== Tb927.9.12510 ATP-dependent DEAD/H RNA helicase, putative, Trypanosoma brucei ==

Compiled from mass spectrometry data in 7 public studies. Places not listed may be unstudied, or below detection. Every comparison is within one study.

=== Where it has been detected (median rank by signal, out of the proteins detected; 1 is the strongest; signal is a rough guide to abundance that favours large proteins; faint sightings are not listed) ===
- bloodstream form: #260 of 3900 (1 study)
- cultured cells: #310 of 3700 (4 studies, 68 to 460)

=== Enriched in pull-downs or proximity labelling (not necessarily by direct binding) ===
- streptavidin pull-downs of biotinylated proteins from Trypanosoma brucei bloodstream-form cells | PABP1-TurboID pull-down vs untagged wild-type control | quantified only in PABP1 bait (n=3)
- anti-GFP pull-downs from procyclic-form Trypanosoma brucei brucei cells | eYFP-MVP1 pull-down vs untagged parental control, Triton X-100 low salt | 2.5× (n=3)